# Polar metabolites in mouse stool after saline infusions (positive-mode LC-MS)

Fresh stool was collected from mice that had received saline by retro-orbital infusion twice a week for two weeks, serving as controls for an iron-overload model. Collection took place before any irradiation, so these samples reflect the baseline state. Stool metabolites come from the diet, the host and the gut microbes.

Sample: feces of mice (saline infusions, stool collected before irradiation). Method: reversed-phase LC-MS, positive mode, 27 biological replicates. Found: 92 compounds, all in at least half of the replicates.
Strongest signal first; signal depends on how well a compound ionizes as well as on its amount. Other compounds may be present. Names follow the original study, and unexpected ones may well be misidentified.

{"rank": 1, "molecule": "Valine", "seen in": "27/27"}
{"rank": 2, "molecule": "Glutamic acid", "seen in": "27/27"}
{"rank": 3, "molecule": "Leucine or Isoleucine", "seen in": "27/27"}
{"rank": 4, "molecule": "Alanine", "seen in": "27/27"}
{"rank": 5, "molecule": "Proline", "seen in": "27/27"}
{"rank": 6, "molecule": "Hypoxanthine", "seen in": "27/27"}
{"rank": 7, "molecule": "Acetylcholine", "seen in": "27/27"}
{"rank": 8, "molecule": "Choline", "seen in": "27/27"}
{"rank": 9, "molecule": "Tyrosine", "seen in": "27/27"}
{"rank": 10, "molecule": "5-Oxoproline", "seen in": "27/27"}
{"rank": 11, "molecule": "Citrulline", "seen in": "27/27"}
{"rank": 12, "molecule": "Guanine", "seen in": "27/27"}
{"rank": 13, "molecule": "Phenylalanine", "seen in": "27/27"}
{"rank": 14, "molecule": "Methionine", "seen in": "27/27"}
{"rank": 15, "molecule": "Threonine", "seen in": "27/27"}
{"rank": 16, "molecule": "Lysine", "seen in": "27/27"}
{"rank": 17, "molecule": "Pyridoxal", "seen in": "27/27"}
{"rank": 18, "molecule": "Dimethylglycine", "seen in": "27/27"}
{"rank": 19, "molecule": "5-Phosphoribosylamine", "seen in": "27/27"}
{"rank": 20, "molecule": "4-Pyridoxic acid", "seen in": "27/27"}
{"rank": 21, "molecule": "N-Acetylornithine", "seen in": "27/27"}
{"rank": 22, "molecule": "Cytosine", "seen in": "27/27"}
{"rank": 23, "molecule": "Carnitine", "seen in": "27/27"}
{"rank": 24, "molecule": "Anthranilic acid", "seen in": "27/27"}
{"rank": 25, "molecule": "CAR 2:0", "seen in": "27/27"}
{"rank": 26, "molecule": "Indoxyl", "seen in": "27/27"}
{"rank": 27, "molecule": "Tryptophan", "seen in": "27/27"}
{"rank": 28, "molecule": "Creatinine", "seen in": "27/27"}
{"rank": 29, "molecule": "Pantothenol", "seen in": "27/27"}
{"rank": 30, "molecule": "gamma-Glutamylglutamine", "seen in": "27/27"}
{"rank": 31, "molecule": "Xanthine", "seen in": "27/27"}
{"rank": 32, "molecule": "Spermidine", "seen in": "27/27"}
{"rank": 33, "molecule": "CAR 12:0", "seen in": "27/27"}
{"rank": 34, "molecule": "4-Acetamidobutanoic acid", "seen in": "27/27"}
{"rank": 35, "molecule": "Dopamine", "seen in": "27/27"}
{"rank": 36, "molecule": "CAR 3:0", "seen in": "27/27"}
{"rank": 37, "molecule": "Ectoine", "seen in": "27/27"}
{"rank": 38, "molecule": "Histidine", "seen in": "27/27"}
{"rank": 39, "molecule": "Nicotinamide", "seen in": "27/27"}
{"rank": 40, "molecule": "CAR 4:0;DC", "seen in": "27/27"}
{"rank": 41, "molecule": "Cytidine", "seen in": "27/27"}
{"rank": 42, "molecule": "gamma-Glutamyl-gamma-aminobutyric acid", "seen in": "27/27"}
{"rank": 43, "molecule": "Epinephrine", "seen in": "27/27"}
{"rank": 44, "molecule": "Methionine sulfoxide", "seen in": "27/27"}
{"rank": 45, "molecule": "Adenosine", "seen in": "27/27"}
{"rank": 46, "molecule": "Indole", "seen in": "27/27"}
{"rank": 47, "molecule": "3-Methyldioxyindole", "seen in": "27/27"}
{"rank": 48, "molecule": "Indole-3-acetaldehyde", "seen in": "27/27"}
{"rank": 49, "molecule": "6-Hydroxykynurenic acid", "seen in": "27/27"}
{"rank": 50, "molecule": "Carnosine", "seen in": "27/27"}
{"rank": 51, "molecule": "N-Succinyl-glutamate 5-semialdehyde", "seen in": "27/27"}
{"rank": 52, "molecule": "2-Oxoarginine", "seen in": "27/27"}
{"rank": 53, "molecule": "Arginine", "seen in": "27/27"}
{"rank": 54, "molecule": "Kynurenine", "seen in": "27/27"}
{"rank": 55, "molecule": "CAR 4:0", "seen in": "27/27"}
{"rank": 56, "molecule": "Serotonin", "seen in": "27/27"}
{"rank": 57, "molecule": "S-Adenosylhomocysteine", "seen in": "27/27"}
{"rank": 58, "molecule": "CAR 4:0;OH", "seen in": "27/27"}
{"rank": 59, "molecule": "Cystathionine", "seen in": "27/27"}
{"rank": 60, "molecule": "AMP", "seen in": "27/27"}
{"rank": 61, "molecule": "CAR 5:1", "seen in": "27/27"}
{"rank": 62, "molecule": "CAR 5:0;OH", "seen in": "27/27"}
{"rank": 63, "molecule": "Argininosuccinic acid", "seen in": "27/27"}
{"rank": 64, "molecule": "Uric acid", "seen in": "27/27"}
{"rank": 65, "molecule": "5,6-Dihydrouracil", "seen in": "27/27"}
{"rank": 66, "molecule": "Phosphoserine", "seen in": "27/27"}
{"rank": 67, "molecule": "Putrescine", "seen in": "27/27"}
{"rank": 68, "molecule": "Spermine", "seen in": "27/27"}
{"rank": 69, "molecule": "CAR 5:0", "seen in": "27/27"}
{"rank": 70, "molecule": "5-Hydroxyisouric acid", "seen in": "27/27"}
{"rank": 71, "molecule": "Pantetheine", "seen in": "27/27"}
{"rank": 72, "molecule": "N-Formylkynurenine", "seen in": "27/27"}
{"rank": 73, "molecule": "CAR 14:1", "seen in": "27/27"}
{"rank": 74, "molecule": "Indolepyruvic acid", "seen in": "27/27"}
{"rank": 75, "molecule": "Guanidoacetic acid", "seen in": "27/27"}
{"rank": 76, "molecule": "CAR 14:0", "seen in": "27/27"}
{"rank": 77, "molecule": "CAR 6:0", "seen in": "27/27"}
{"rank": 78, "molecule": "Hydroxyindoleacetylglycine", "seen in": "27/27"}
{"rank": 79, "molecule": "10-Formyltetrahydrofolic acid", "seen in": "27/27"}
{"rank": 80, "molecule": "CAR 16:1", "seen in": "27/27"}
{"rank": 81, "molecule": "CAR 18:1", "seen in": "27/27"}
{"rank": 82, "molecule": "CAR 16:0", "seen in": "27/27"}
{"rank": 83, "molecule": "Allantoic acid", "seen in": "27/27"}
{"rank": 84, "molecule": "Indole-3-acetic acid", "seen in": "27/27"}
{"rank": 85, "molecule": "CAR 6:0;DC", "seen in": "27/27"}
{"rank": 86, "molecule": "5'-Phosphoribosyl-N-formylglycinamide", "seen in": "27/27"}
{"rank": 87, "molecule": "Tetrahydrofolic acid", "seen in": "26/27"}
{"rank": 88, "molecule": "CAR 8:1", "seen in": "27/27"}
{"rank": 89, "molecule": "Dihydrofolic acid", "seen in": "27/27"}
{"rank": 90, "molecule": "Phosphocreatine", "seen in": "25/27"}
{"rank": 91, "molecule": "dAMP", "seen in": "27/27"}
{"rank": 92, "molecule": "CAR 12:1", "seen in": "27/27"}

Free amino acids such as valine, glutamate, leucine/isoleucine, alanine and proline rank highest, as expected for stool, where dietary and microbial proteolysis release them. Microbial products such as indole derivatives and ectoine, a bacterial osmolyte, are also detected.